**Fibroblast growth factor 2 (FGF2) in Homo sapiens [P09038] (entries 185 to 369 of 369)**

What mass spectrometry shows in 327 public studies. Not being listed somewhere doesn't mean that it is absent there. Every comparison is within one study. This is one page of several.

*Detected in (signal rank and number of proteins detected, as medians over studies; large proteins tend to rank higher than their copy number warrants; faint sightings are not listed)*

- K562 cells [no. 4600 of 7700 (5 studies, 3300 to 5400)]
- U2OS cells [no. 4900 of 8700 (3 studies, 3300 to 6800)]
- osteoblasts [no. 4600 of 7100 (1 study)]
- MD55A3 cells [no. 4800 of 7700 (1 study)]
- HCT116 cells [no. 4900 of 8000 (2 studies, 4900 to 5000)]
- LPS141 cells [no. 4500 of 6600 (1 study)]
- iPSC-derived neurons [no. 4600 of 6900 (3 studies, 480 to 4800)]
- PEO1 cells [no. 4400 of 6300 (1 study)]
- HFFF2 cells (Homo sapiens with Human betaherpesvirus 5) [no. 4600 of 6800 (1 study)]
- A2780 cells [no. 4800 of 7300 (1 study)]
- cardiac organoids [no. 4600 of 6600 (1 study)]
- colorectal tumor [no. 5700 of 10000 (1 study)]
- embryoid bodies [no. 4900 of 7200 (1 study)]
- PSN1 cells [no. 5500 of 8900 (1 study)]
- iPSC-derived retinal pigment epithelium [no. 5100 of 7600 (1 study)]
- prefrontal cortex [no. 5500 of 8500 (1 study)]
- renal proximal tubular epithelial cells [no. 5200 of 7500 (1 study)]
- renal proximal tubular epithelial cells (Homo sapiens with BK polyomavirus) [no. 5200 of 7500 (1 study)]
- iPSC-derived neuronal cells [no. 5300 of 7600 (1 study)]
- T-REx-293 cells [no. 6000 of 8900 (1 study)]
- HEK293 cells [no. 6100 of 9000 (3 studies, 5000 to 6300)]
- MDA-MB-468 cells [no. 7000 of 11000 (1 study)]

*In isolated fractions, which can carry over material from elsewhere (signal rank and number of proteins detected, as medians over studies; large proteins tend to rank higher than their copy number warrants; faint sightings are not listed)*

- induced pluripotent stem cells, culture medium [no. 64 of 1600 (1 study)]
- fibroblasts, culture medium [no. 78 of 1300 (1 study)]
- engineered vascular tissue, ECM-enriched extract (guanidine) [no. 210 of 7800 (1 study)]
- iPSC-derived cardiac fibroblast matrix, decellularized extracellular matrix [no. 250 of 5700 (1 study)]
- foreskin fibroblasts, cytoplasm [no. 440 of 5900 (1 study)]
- RPE1 cells, DNA-protein cross-links [no. 280 of 2200 (1 study)]
- lung, insoluble fraction [no. 240 of 1400 (1 study)]
- engineered vascular tissue, soluble extract [no. 640 of 8100 (1 study)]
- Man-13 embryonic stem cells, culture medium [no. 360 of 2300 (1 study)]
- RPE-1 cells, cell-derived extracellular matrix [no. 310 of 1200 (1 study)]
- ARPE-19 cells, early endosomes [no. 550 of 2600 (1 study)]
- fibroblasts, nucleus (Homo sapiens with Murine respirovirus) [no. 900 of 6600 (1 study)]
- foreskin fibroblasts, nucleus [no. 870 of 4500 (1 study)]
- IMR-90 cells, insoluble fraction [no. 1300 of 7300 (1 study)]
- fibroblasts, nucleus [no. 1400 of 6600 (1 study)]
- IMR-90 cells, soluble fraction [no. 1600 of 7100 (1 study)]
- cerebral cortex, microvessels [no. 1700 of 6100 (1 study)]
- A549 cells, early endosomes (Homo sapiens with Influenza A virus) [no. 2000 of 7400 (1 study)]

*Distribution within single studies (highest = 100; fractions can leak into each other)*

- pleura cancer cell lines 100, kidney cancer cell lines 71, soft tissue cancer cell lines 26, central nervous system cancer cell lines 25, down to haematopoietic and lymphoid cancer cell lines 3
- BT-549 cells 100, HCC1937 cells 37, HCC1569 cells 20, HCC1187 cells 16, down to SK-BR-3 cells 11
- HCC38 cells 100, MDA-MB-157 cells 50, HCC1143 cells 48, CAL-51 cells 29, down to T47D cells 20
- BT-549 cells 100, HCC1937 cells 42, HCC1599 cells 13, SUM185PE cells 13, down to MDA-MB-231 cells 10
- foreskin fibroblasts 100, induced pluripotent stem cells 49, embryoid bodies 39
- foreskin fibroblasts 100, embryonic stem cells 34, embryoid bodies 27
- foreskin fibroblasts 100, embryonic stem cells 38, embryoid bodies 23
- ACHN cells 100, A-498 cells 79, Caki-2 cells 44, Caki-1 cells 33
- induced pluripotent stem cells 100, iPSC-derived endothelial cells 28, HUVEC 9
- RPE1 cells 100, U2OS cells 13, HEK293T cells 8, HCT116 cells 6
- SNU-182 cells 100, HLE cells 99, HLF cells 78, PH5CH hepatocytes 22, down to HuH-1 cells 7
- BLM cells 100, A431 cells 58, LPS141 cells 40, NCI-H2030 cells 30, down to SK-MEL-2 cells 6
- SNU-182 cells 100, HLE cells 99, HLF cells 78, PH5CH-LTm cells 28, down to HuH-1 cells 7
- pancreatic stellate cells 100, PANC-1 and stellate cell co-culture 14
- SK-OV-3 cells 100, JHOC-5 cells 92, ES-2 cells 33, A2780 cells 23
- fractions of neural stem cells: nucleus 100, whole 51, cytosol 48
- BT-549 cells 100, MCF10A cells 7, MDA-MB-231 cells 3

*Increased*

- human A549 lung carcinoma cells; cisplatin vs dimethylformamide vehicle: 1.6x (n=5)
- human A549-ACE2 cells; tubercidin vs DMSO, SARS-CoV infected: 1.6x (n=4)
- human A549-ACE2 cells; tubercidin vs DMSO, SARS-CoV-2 infected: 1.6x (n=4)
- primary human brain astrocytes cultured from healthy cortical tissue; SARS-CoV-2 infection vs mock: 1.4x (n=3)
- human BT-549 breast cancer cells vs human MCF-10A breast epithelial cells; BT-549 triple-negative breast cancer cells vs non-tumorigenic MCF-10A cells: 14x (n=9)
- primary human coronary artery endothelial cells cultured for 7 days; 1% O2 vs 20% O2 for 7 days: 1.6x (n=5)
- cultured human cells; covalent PIN1 inhibitor CL41 vs DMSO: 1.3x (n=2)
- cultured human cells; covalent PIN1 inhibitor CL71 vs DMSO: 1.4x (n=2)
- extracellular matrix purified from cultured human dermal fibroblasts with inducible shRNA, treated with sorbitol; doxycycline-induced anti-PRSS35 shRNA vs anti-PRSS35 shRNA without doxycycline (DMSO): 2.2x (n=3)
- human neocortex-derived neuroepithelial stem cell cultures; 120 days of differentiation vs undifferentiated stem cells: 2.7x (n=2)
- human fibroblast cells; Sendai virus (8 h) vs uninfected: 1.4x (n=2)
- human gingival fibroblasts cultured in vitro; HSV-1 infection 36 h vs 0 h: 2.5x (n=3)
- human gingival fibroblasts cultured in vitro; HSV-1 infection 48 h vs 0 h: 2.7x (n=3)
- human gingival fibroblasts cultured in vitro; HSV-1 infection 72 h vs 0 h: 2.7x (n=3)
- human GSC456 glioblastoma stem cells; YRDC knockdown vs control knockdown, both in high threonine medium: 1.8x (n=4)
- human HCC827 lung adenocarcinoma cells; gefitinib-resistant HCC827/GR vs parental HCC827: 3x (n=3)
- human HEK293 wild-type cells; hypoxia (1% O2, 1 week) vs normoxia (21% O2): 1.6x (n=3)
- human HEK293T cells; chronic heat stress 39 °C for 1 day vs 37 °C, wild type: 1.9x (n=3)
- human HEK293T cells; chronic heat stress 39 °C for 1 day vs 37 °C, Hsp90α knockout: 1.6x (n=3)
- CD34-positive hematopoietic stem cells from mobilized peripheral blood of healthy donors, expanded in vitro; 14 days on 2D polystyrene vs day 0: 5.2x (n=4)
- human HFF-1 foreskin fibroblasts; HCMV infection (48 h) vs mock, in ZAP knockout cells: 1.9x (n=4)
- human HFFF-TERT telomerase-immortalised foreskin fibroblasts; heat-inactivated MVA (18 h) vs mock-infected: 2.2x (n=2)
- human HMC3 microglial cells; narciclasine (24 h) vs DMSO: 2x (n=3)
- human HT29 colorectal cancer cells; PHD2 and GSTP1 double knockout vs control: 2x (n=3)
- human hTERT RPE-1 retinal pigment epithelial cells; ionizing radiation-induced senescence vs proliferating cells: 1.6x (n=4)
- proliferative early-passage human IMR90 lung fibroblasts; Inflachromene (5 days) vs untreated: 2.6x (n=3)
- proliferative early-passage human IMR90 lung fibroblasts; hydrogen peroxide (2 h, lysed 24 h later) vs untreated: 1.5x (n=3)
- human induced pluripotent stem cells 201B7 vs human dermal fibroblasts HDF1388 in culture; iPSC 201B7 vs parental dermal fibroblasts: 1.9x (n=3)
- human NGN3-inducible iPSC-derived neurons (NGN3m line) differentiated in culture; day 5 vs day 0 of doxycycline-induced NGN3 differentiation: 1.5x (n=3)
- human NGN3-inducible iPSC-derived neurons (NGN3m line) differentiated in culture; day 5 vs day 3 of doxycycline-induced NGN3 differentiation: 2x (n=3)
- human LX-2 hepatic stellate cell line lysates; TGF-β1 vs untreated: 2.1x (n=6)
- conditioned medium of human LX-2 hepatic stellate cell line; TGF-β1 vs untreated: 1.5x (n=4)
- human MDA-MB-231 triple-negative breast cancer cells; TR-57 (150 nM, 48 h) vs DMSO vehicle: 2x (n=11)
- WHO grade I meningioma tumour tissue from patients; formalin-fixed paraffin-embedded vs fresh frozen preservation: 2.1x (n=8)
- human MM.1S multiple myeloma cells; E14 (1 µM, 18 h) vs DMSO: 1.9x (n=4)
- human pancreatic ductal adenocarcinoma cells; sotorasib (3 days) vs DMSO: 1.8x (n=3)
- human pancreatic ductal adenocarcinoma cells; sotorasib (5 days) vs DMSO: 2.6x (n=3)
- human PC3 prostate cancer cells vs human RWPE-1 benign prostate epithelial cells; PC3 prostate cancer cells vs benign RWPE-1 cells, both in MEM: 3.8x (n=3)
- human PC3 cells; compound T (48 h) vs DMSO: 2x (n=3)
- in vitro differentiated human SGBS adipocytes; 10 µM TBBPA vs DMSO (8 days): 6x (n=4)
- in vitro differentiated human SGBS adipocytes; 10 µM TCBPA vs DMSO (8 days): 5.3x (n=4)
- laser-microdissected grey matter of temporal cortex from human post-mortem brain; semantic dementia vs non-demented controls: 2.4x (n=22)
- post-mortem middle temporal lobe grey matter from human donors; early-onset Alzheimer's disease vs age-matched cognitively unimpaired younger controls: 1.7x (n=11)

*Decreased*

- human 22Rv1 prostate cancer cells vs human RWPE-1 benign prostate epithelial cells; 22Rv1 prostate cancer cells vs benign RWPE-1 cells, both in MEM: quantified only in RWPE-1 MEM (n=3)
- human A1847 ovarian cancer cells; thalidomide-degrader-resistant vs parental: 2.7x (n=4)
- human A431 epidermoid carcinoma cells; gefitinib (48 h) vs untreated, both with control siRNA: 1.6x (n=3)
- adrenal gland tissue from children; adrenocortical tumour vs normal adrenal tissue: 2x (n=32)
- human bone marrow-derived mesenchymal stromal cells expanded in culture; adipogenic differentiation (14 days) vs undifferentiated: 4x (n=5)
- surgically resected breast tissue from patients with triple-negative breast cancer; triple-negative breast tumor vs matched adjacent non-tumor tissue: 2.4x (n=9)
- engineered cardiac microtissues from human embryonic stem cell-derived cardiomyocytes and fibroblasts; hESC-macrophage engraftment vs no macrophages, day 3: 2.2x (n=7)
- human clear cell renal cell carcinoma (ccRCC) cell line cells; STBD1 siRNA knockdown vs control siRNA: 1.6x (n=3)
- brain microvessels isolated from post-mortem human cortex; development group (neonates and infants) vs children and adults: 14x (n=10)
- human cerebral organoids derived from stem cells; day 25 vs day 0 of differentiation: 2.6x (n=4)
- human cerebral organoids derived from stem cells; day 43 vs day 0 of differentiation: 3.3x (n=4)
- human cerebral organoids derived from stem cells; day 70 vs day 0 of differentiation: 2.9x (n=4)
- human cerebral organoids derived from stem cells; day 120 vs day 0 of differentiation: 2.8x (n=4)
- differentiated epithelial cells of human colon organoids grown in vitro vs stem cells of human colon organoids grown in vitro; differentiated cells vs stem cells: 2x (n=3)
- cortical neurons differentiated from human induced pluripotent stem cells vs neural progenitor cells differentiated from human induced pluripotent stem cells; neurons vs neural progenitor cells: 3.3x (n=6)
- 10-week cortical organoids differentiated from human induced pluripotent stem cells vs human induced pluripotent stem cells (UCLiOO017-A-1 line); cortical organoids (IDMA medium) vs undifferentiated iPSCs: quantified only in iPSC (n=3)
- normal human dermal fibroblasts cultured in vitro; conversion into adipocyte-like cells vs non-converted fibroblasts: 4.4x (n=6)
- adipocytes differentiated in culture from stromal vascular fraction cells of human subcutaneous adipose tissue; rosiglitazone vs solvent control: 2.6x (n=7)
- embryoid bodies differentiated from human HS980 embryonic stem cells vs human HS980 embryonic stem cells; embryoid body differentiation vs undifferentiated stem cells: 1.6x (n=3)
- laser-microdissected epithelial cells from human fallopian tube lesions and high-grade serous carcinoma; STIL vs FOXJ1-negative epithelium: 3.9x (n=8)
- immature hepatocytes (day 16 of differentiation) derived from human embryonic stem cells; HNF4A DNA-binding domain deletion vs wild type, at day 16: 1.7x (n=4)
- induced hepatocytes differentiated from human iPSCs in culture vs human induced pluripotent stem cells; induced hepatocytes vs iPSCs, both control: quantified only in iPSC control (n=5)
- H9 human embryonic stem cells differentiating into induced neurons by NGN2 induction; day 1 vs day 0 of neuronal differentiation: 3.3x (n=2)
- H9 human embryonic stem cells differentiating into induced neurons by NGN2 induction; day 2 vs day 0 of neuronal differentiation: 5.6x (n=2)
- H9 human embryonic stem cells differentiating into induced neurons by NGN2 induction; day 4 vs day 0 of neuronal differentiation: 7x (n=2)
- H9 human embryonic stem cells differentiating into induced neurons by NGN2 induction; day 6 vs day 0 of neuronal differentiation: 8.5x (n=2); this study has 3 more such comparisons
- human iPSC-derived NGN2-induced glial-free excitatory neurons (igNeurons) differentiated from iPSCs; 9 days of differentiation vs undifferentiated iPSCs: 5.9x (n=3)
- human iPSC-derived NGN2-induced glial-free excitatory neurons (igNeurons) differentiated from iPSCs; day 40 neurons vs undifferentiated iPSCs: 9.1x (n=3)
- human iPSC-derived cells carrying doxycycline-inducible NGN2, cultured feeder-free; day 7 of neuronal induction vs undifferentiated iPSCs: 8.8x (n=3)
- human iPSC-derived cells carrying doxycycline-inducible NGN2, cultured feeder-free; day 14 of neuronal induction vs undifferentiated iPSCs: 10x (n=3)
- decellularized extracellular matrix deposited by iPSC-derived cardiac fibroblasts; pro-fibrotic conditions (no bFGF, higher seeding density) vs control (bFGF): 2.3x (n=3)
- human iPSC-derived endothelial cells vs human induced pluripotent stem cells; iPSC-derived endothelial cells (day 21) vs undifferentiated iPSCs: 3.4x (n=3)
- human induced pluripotent stem cells differentiated into keratinocytes in culture; day 17 of differentiation vs day 0: 9.4x (n=5)
- human Ff-I01 iPSCs differentiated into hepatocyte-like cells in 2D culture; day 4 of differentiation vs day 0 iPSCs: 16x (n=2)
- human Ff-I01 iPSCs differentiated into hepatocyte-like cells in 2D culture; day 7 of differentiation vs day 0 iPSCs: 25x (n=3)
- human Ff-I01 iPSCs differentiated into hepatocyte-like cells in 2D culture; day 9 of differentiation vs day 0 iPSCs: 30x (n=3)
- human Ff-I01 iPSCs differentiated into hepatocyte-like cells in 2D culture; day 11 of differentiation vs day 0 iPSCs: 44x (n=3); this study has 3 more such comparisons
- human LNCaP prostate cancer cells vs human RWPE-1 benign prostate epithelial cells; LNCaP prostate cancer cells vs benign RWPE-1 cells, both in MEM: quantified only in RWPE-1 MEM (n=3)
- lung tissue of non-small cell lung cancer patients; lung tumor vs normal tumor-adjacent tissue: 2.3x (n=25)
- insoluble ECM fraction of human lung tissue; idiopathic pulmonary fibrosis vs non-ILD control: 8.7x (n=5)
- early-stage non-small cell lung cancer tumours; large cell carcinoma vs adenocarcinoma: 1.5x (n=22)
- human MDA-MB-231 breast cancer cells vs human MCF-10A breast epithelial cells; MDA-MB-231 triple-negative breast cancer cells vs non-tumorigenic MCF-10A cells: 1.9x (n=9)
- primary human myotubes differentiated in culture from skeletal muscle myoblasts in serum-free medium; IGF1 supplementation vs none, day 3 of differentiation: 2.3x (n=4)
- primary human myotubes differentiated in culture from skeletal muscle myoblasts in serum-free medium; IGF1 supplementation vs none, day 5 of differentiation: 2.7x (n=4)
- primary human myotubes differentiated in culture from skeletal muscle myoblasts in serum-free medium; IGF1 supplementation vs none, day 9 of differentiation: 3.6x (n=4)
- primary human myotubes differentiated in culture from skeletal muscle myoblasts in serum-free medium; IGF1 supplementation vs none, day 10 of differentiation: 3x (n=4)
- primary human myotubes differentiated in culture from skeletal muscle myoblasts in serum-free medium; day 10 vs day 1 of differentiation, with IGF1: 2.9x (n=4)
- pancreatic cells differentiated in vitro from human embryonic stem cell line HUES8; day 59 duct-like organoids vs day 13 pancreatic progenitors: 1.4x (n=3)
- human ReNcell neural stem cells differentiated into neurons; day 3 vs day 0 of neuronal induction, 2D culture: 1.7x (n=2)
- human ReNcell neural stem cells differentiated into neurons; day 8 vs day 0 of neuronal induction, 2D culture: 1.6x (n=2)
- human ReNcell neural stem cells differentiated into neurons; day 18 vs day 0 of neuronal induction, 2D culture: 2.4x (n=2)
- human ReNcell neural stem cells differentiated into neurons; day 8 vs day 0 of neuronal induction, 3D culture: 1.5x (n=2)
- human ReNcell neural stem cells differentiated into neurons; day 18 vs day 0 of neuronal induction, 3D culture: 1.9x (n=2)
- human RWPE-1 benign prostate epithelial cells; KSFM vs MEM culture medium in RWPE-1 cells: 1.6x (n=3)
- human pluripotent stem cells differentiating into cerebral organoids; 8 days vs 0 min of differentiation: 1.5x (n=4)
- human SUM159 breast cancer cells; MZ1-resistant vs parental: 2.6x (n=4)
- human naive pluripotent stem cells differentiated in 2D culture toward trophectoderm; 2% DMSO vs N2B27 medium without DMSO: 4.4x
- human U251 glioblastoma cells under continuous temozolomide treatment; temozolomide for 10 days vs untreated: 1.5x (n=5)
- human U251 glioblastoma cells under continuous temozolomide treatment; temozolomide for 13 days vs untreated: 1.6x (n=5)
- tissue-engineered human veins; reconditioning with whole blood vs decellularized: 1.9x (n=15)

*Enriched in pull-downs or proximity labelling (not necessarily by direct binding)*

- anti-p62 immunoprecipitates from human A549 cells vs IgG control immunoprecipitates from human A549 cells; p62 pull-down vs IgG control, untreated cells: 20x (n=4)
- streptavidin bead pull-downs from lysates of differentiated human KM571 muscle cells; tcDNA TSB-T3 pull-down vs beads alone: quantified only in tcDNA TSB-T3 (n=3)
- streptavidin BioID pull-downs from human LX-2 hepatic stellate cells; BirA-TAZ pull-down vs BirA empty: quantified only in BirA-TAZ (n=3)
- anti-gH immunoprecipitates from human TIME microvascular endothelial cells; anti-gH IP of cells with wild-type gO virions vs uninfected cells: quantified only in WT virions (n=3)

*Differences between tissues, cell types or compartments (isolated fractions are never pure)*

- Homo sapiens; cancer-associated fibroblasts vs cancer cell lines: 45x higher (n=3)
- cortical brain tissue of healthy adult humans; isolated cerebral vessels vs bulk cortical tissue: 10x higher (n=4)
- laser-microdissected epithelial cells from human fallopian tube lesions and high-grade serous carcinoma; FOXJ1-positive vs FOXJ1-negative epithelium: 3.1x lower (n=25)
- Homo sapiens; fibroblasts vs iPSCs: 2x higher (n=3)
- Homo sapiens; foreskin fibroblasts vs H9 embryonic stem cells: 2.9x higher (n=3)
- Homo sapiens; foreskin fibroblasts vs HS980 embryonic stem cells: 2.6x higher (n=3)
- Homo sapiens foreskin fibroblasts; nuclear vs cytoplasmic fraction, mock-infected: 1.7x lower (n=3)
- Homo sapiens; immortalized HCMEC/D3 cells vs primary HBMVEC: 3.4x higher (n=3)
- Homo sapiens; HepG2 cells vs PH5CH hepatocytes: quantified only in PH5CH (n=3)
- Homo sapiens; HLE cells vs PH5CH hepatocytes: 4.2x higher (n=3)
- Homo sapiens; HUVECs vs iPSCs: 11x lower (n=3)
- human neural stem cells; nucleus vs whole cell input: 1.9x higher (n=4)
- human neural stem cells; nucleus vs cytosol: 1.9x higher (n=4)
- Homo sapiens; hSYN1::dTomato+ neurons vs SOX2::EGFP+ progenitors at day 40: 1.8x lower (n=3)
- Homo sapiens; hSYN1::dTomato+ neurons vs SOX2::EGFP+ progenitors at day 60: 1.9x lower (n=3)
- Homo sapiens; hSYN1::dTomato+ neurons vs SOX2::EGFP+ progenitors at day 90: 1.6x lower (n=3)

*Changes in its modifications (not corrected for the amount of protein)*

- S242 phosphorylation (P09038): human foreskin fibroblast HFF-1 cells; monkeypox virus infection (24 h) vs mock: quantified only in MPXV 24 h (n=5)
- S242 phosphorylation (P09038): human RPE1 epithelial cells; DYRK1B-SFB overexpression (doxycycline, 36 h) vs DYRK1B control line: 1.4x higher (n=2)
- S242 phosphorylation (A0A087WUF6): human RPE-1 retinal pigment epithelial cells; DYRK1A(WT)-SFB overexpression vs parental: 2.1x higher (n=4)
- S242 phosphorylation (A0A087WUF6): human RPE-1 retinal pigment epithelial cells; kinase-dead DYRK1A(K188R)-SFB vs wild-type DYRK1A-SFB overexpression: 1.5x lower (n=4)